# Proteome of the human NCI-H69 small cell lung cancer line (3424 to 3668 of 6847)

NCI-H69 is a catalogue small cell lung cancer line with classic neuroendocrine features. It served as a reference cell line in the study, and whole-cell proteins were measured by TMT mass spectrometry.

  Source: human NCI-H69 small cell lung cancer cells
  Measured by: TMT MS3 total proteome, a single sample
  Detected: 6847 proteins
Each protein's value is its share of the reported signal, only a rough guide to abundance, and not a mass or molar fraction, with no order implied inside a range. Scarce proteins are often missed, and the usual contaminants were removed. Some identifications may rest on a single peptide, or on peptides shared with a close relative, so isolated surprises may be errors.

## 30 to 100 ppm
symbol	accession
ABT1	Q9ULW3
ACTR3B	Q9P1U1
ADAM17	P78536
ADPGK	Q9BRR6
AFAP1	Q8N556
AGPAT5	Q9NUQ2
AKAP17A	Q02040
ALG2	Q9H553
ALG5	Q9Y673
ALKBH5	Q6P6C2
ANKRD52	Q8NB46
ANO6	Q4KMQ2
AP1G2	O75843
AP4E1	Q9UPM8
APBB2	Q92870
APLP2	Q06481
APTX	Q7Z2E3
ARHGAP21	Q5T5U3
ARHGEF16	Q5VV41
ARL15	Q9NXU5
ARMC10	Q8N2F6
ASCC2	Q9H1I8
ASDURF	L0R819
ATAD2B	Q9ULI0
ATG4B	Q9Y4P1
ATG7	O95352
ATP2B3	Q16720
ATXN7L3	Q14CW9
AUP1	Q9Y679
BABAM1	Q9NWV8
BCL7A	Q4VC05
BECN1	Q14457
C5orf22	Q49AR2
C8orf82	Q6P1X6
CAPN7	Q9Y6W3
CAPNS1	P04632
CBFB	Q13951
CBX4	O00257
CCDC88C	Q9P219
CCM2	Q9BSQ5
CDC42BPA	Q5VT25
CDCA8	Q53HL2
CDKL5	O76039
CEBPG	P53567
CETN3	O15182
CFAP36	Q96G28
CHEK1	O14757
CHLSN	Q9BRJ6
CHMP1A	Q9HD42
CHN1	P15882
CIAPIN1	Q6FI81
CNOT9	Q92600
CNPY2	Q9Y2B0
CNPY4	Q8N129
COA1	Q9GZY4
COA6	Q5JTJ3
COQ6	Q9Y2Z9
CSNK1G3	Q9Y6M4
CSTF1	Q05048
DCTN5	Q9BTE1
DDX11	Q96FC9
DNASE2	O00115
DPF2	Q92785
DSCC1	Q9BVC3
EIF1B	O60739
EIF4ENIF1	Q9NRA8
ELP4	Q96EB1
EMC3	Q9P0I2
EML1	O00423
ERGIC3	Q9Y282
FAM107B	Q9H098
FAM120B	Q96EK7
FAM98A	Q8NCA5
FBXL18	Q96ME1
FCHO2	Q0JRZ9
FRA10AC1	Q70Z53
FTSJ1	Q9UET6
FUCA2	Q9BTY2
GAB1	Q13480
GABARAPL2	P60520
GATC	O43716
GCC2	Q8IWJ2
GLCE	O94923
GNAQ	P50148
GPX3	P22352
HEATR3	Q7Z4Q2
HIRA	P54198
HS2ST1	Q7LGA3
HSPA13	P48723
IFT74	Q96LB3
JADE3	Q92613
JMJD6	Q6NYC1
JUNB	P17275
KIDINS220	Q9ULH0
KIFC1	Q9BW19
KPNA1	P52294
LAMTOR3	Q9UHA4
LDAH	Q9H6V9
LEMD2	Q8NC56
LMO7	Q8WWI1
LRWD1	Q9UFC0
LSM4	Q9Y4Z0
MAIP1	Q8WWC4
MAP3K2	Q9Y2U5
MCCC1	Q96RQ3
MCUR1	Q96AQ8
MED24	O75448
METTL16	Q86W50
MGA	Q8IWI9
MGST3	O14880
MIEN1	Q9BRT3
MLX	Q9UH92
MOSPD2	Q8NHP6
MPP2	Q14168
MSI1	O43347
MTFR1L	Q9H019
MTIF2	P46199
MTIF3	Q9H2K0
MTMR9	Q96QG7
MTPAP	Q9NVV4
NAA30	Q147X3
NAF1	Q96HR8
NARS2	Q96I59
NCDN	Q9UBB6
NDRG3	Q9UGV2
NEK6	Q9HC98
NFXL1	Q6ZNB6
NOL4L	Q96MY1
NOP10	Q9NPE3
NT5C	Q8TCD5
NT5C3B	Q969T7
NUBP1	P53384
NUDCD2	Q8WVJ2
NUDT15	Q9NV35
NXN	Q6DKJ4
OGFOD1	Q8N543
ORC4	O43929
OSBPL8	Q9BZF1
OTUD4	Q01804
OXR1	Q8N573
PATL1	Q86TB9
PAXBP1	Q9Y5B6
PDCD10	Q9BUL8
PDCD6	O75340
PDCL3	Q9H2J4
PDE4DIP	Q5VU43
PDZD8	Q8NEN9
PGGT1B	P53609
PGS1	Q32NB8
PHC2	Q8IXK0
PHF2	O75151
PHF23	Q9BUL5
PIGA	P37287
PIGK	Q92643
PIH1D1	Q9NWS0
PLCH1	Q4KWH8
POLDIP2	Q9Y2S7
POLR1A	O95602
POLR1B	Q9H9Y6
POLR2I	P36954
PPFIBP1	Q86W92
PPP6R1	Q9UPN7
PRAMEF20	Q5VT98
PRKAB1	Q9Y478
PRPF18	Q99633
PRPF39	Q86UA1
PRPS2	P11908
PRRC2B	Q5JSZ5
PSD3	Q9NYI0
PSMG1	O95456
PTP4A1	Q93096
PTPMT1	Q8WUK0
PTTG1IP	P53801
RAB24	Q969Q5
RAB6B	Q9NRW1
RAF1	P04049
REEP4	Q9H6H4
REXO4	Q9GZR2
RIMOC1	A6NDU8
RIOK1	Q9BRS2
RNF113A	O15541
RNF5	Q99942
RPF1	Q9H9Y2
RPL7L1	Q6DKI1
RPRD1B	Q9NQG5
SCFD2	Q8WU76
SCLY	Q96I15
SEC11A	P67812
SGSM3	Q96HU1
SH3BP1	Q9Y3L3
SIRT2	Q8IXJ6
SIRT5	Q9NXA8
SKA3	Q8IX90
SLC25A25	Q6KCM7
SMARCA2	P51531
SMOC1	Q9H4F8
SNRPG	P62308
SNX14	Q9Y5W7
SORT1	Q99523
SPCS3	P61009
SPTY2D1	Q68D10
SSR1	P43307
ST7	Q9NRC1
STAM2	O75886
STXBP3	O00186
TAF2	Q6P1X5
TAF9	Q16594
TEX30	Q5JUR7
TGOLN2	O43493
TIMM29	Q9BSF4
TIPIN	Q9BVW5
TLE1	Q04724
TMA7	Q9Y2S6
TMEM209	Q96SK2
TMEM33	P57088
TMTC3	Q6ZXV5
TOR1B	O14657
TOR2A	Q5JU69
TRAF6	Q9Y4K3
TTC5	Q8N0Z6
TXN2	Q99757
TYW3	Q6IPR3
UBP1	Q9NZI7
USP16	Q9Y5T5
USP28	Q96RU2
UTP4	Q969X6
VAMP2	P63027
VPS28	Q9UK41
VPS35L	Q7Z3J2
VPS37A	Q8NEZ2
WASF2	Q9Y6W5
WDR46	O15213
WDR75	Q8IWA0
YEATS4	O95619
ZBED1	O96006
ZBED4	O75132
ZBTB10	Q96DT7
ZFYVE21	Q9BQ24
ZMYND11	Q15326
ZNF143	P52747
ZNF148	Q9UQR1
ZNF460	Q14592
ZNF532	Q9HCE3
ZNF574	Q6ZN55
ZNF629	Q9UEG4